**B4DP27 cDNA FLJ52153, highly similar to Transmembrane emp24 domain-containing protein 2 in Homo sapiens**

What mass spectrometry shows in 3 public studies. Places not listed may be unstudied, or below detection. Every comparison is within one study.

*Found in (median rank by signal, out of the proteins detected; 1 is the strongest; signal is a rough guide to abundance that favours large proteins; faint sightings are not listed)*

blood platelets; #1100 of 4100 (1 study)
T24 cells; #1700 of 5700 (1 study)
gingival fibroblasts (Homo sapiens with Human alphaherpesvirus 1); #3300 of 5200 (1 study)